# Arabidopsis thaliana Ribosomal L32p protein family (At1g26740)

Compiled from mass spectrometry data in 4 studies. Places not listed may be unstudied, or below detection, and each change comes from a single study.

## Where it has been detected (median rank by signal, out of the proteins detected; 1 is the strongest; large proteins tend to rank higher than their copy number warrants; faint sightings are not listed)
mature pollen  no. 2100 of 3700 (1 study)
root  no. 3800 of 7800 (2 studies, 3600 to 4100)

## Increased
imbibed (48 h) vs after-ripened seeds, monosomal fraction [seeds of Arabidopsis thaliana accession Col-0]: 4.2× (n=3)
imbibed (48 h) vs freshly harvested seeds, polysomal fraction [seeds of Arabidopsis thaliana accession Col-0]: 5.5× (n=3)